## ZNF852, Zinc finger protein 852 in Homo sapiens

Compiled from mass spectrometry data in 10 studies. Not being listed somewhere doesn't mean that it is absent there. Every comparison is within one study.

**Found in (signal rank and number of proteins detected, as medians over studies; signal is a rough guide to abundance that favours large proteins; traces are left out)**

foreskin fibroblasts — #1200 of 8800 (1 study)
embryoid bodies — #2700 of 8900 (1 study)
peripheral blood leukemia cells — #3600 of 5600 (1 study)
SH-SY5Y cells — #4900 of 7900 (2 studies, 3600 to 6100)
SEM cells — #5200 of 8100 (1 study)
Merkel cell carcinoma xenograft tumor (Homo sapiens with Mus musculus) — #6600 of 11000 (1 study)

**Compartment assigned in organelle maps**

nucleus — NCI-H1568 cells, NCI-H1975 cells, NCI-H2009 cells

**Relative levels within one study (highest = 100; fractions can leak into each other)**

foreskin fibroblasts 100, embryoid bodies 46, embryonic stem cells 8

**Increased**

TGS1 knockdown vs control shRNA, in human acute myeloid leukaemia cells: 1.7-fold (n=3)
embryoid body differentiation vs undifferentiated stem cells, in embryoid bodies differentiated from human HS980 embryonic stem cells vs human HS980 embryonic stem cells: 5.9-fold (n=3)

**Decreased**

10 mM FAC with copper vs untreated, in human Huh7 hepatoma cells: 1.7-fold (n=4)

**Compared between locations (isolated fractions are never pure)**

foreskin fibroblasts vs HS980 embryonic stem cells, in Homo sapiens: 13-fold higher (n=3)

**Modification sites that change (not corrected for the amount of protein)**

K296 acetylation (Q6ZMS4): MS-275 (3 µM, 24 h) vs untreated, in human HAP1 cells: 1.7-fold higher (n=3)